**Gallus gallus NP_001378926.1 (eukaryotic translation initiation factor 3 subunit K)**

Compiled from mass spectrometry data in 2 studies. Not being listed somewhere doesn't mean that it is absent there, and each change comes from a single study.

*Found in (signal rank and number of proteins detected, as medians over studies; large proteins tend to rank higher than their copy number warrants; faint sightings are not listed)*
• egg tooth: #270 of 1400 (1 study)
• upper beak epithelium: #310 of 1500 (1 study)
• DF-1 cells (Gallus gallus with Infectious bursal disease virus): #800 of 2900 (1 study)
• DF-1 cells: #900 of 2800 (1 study)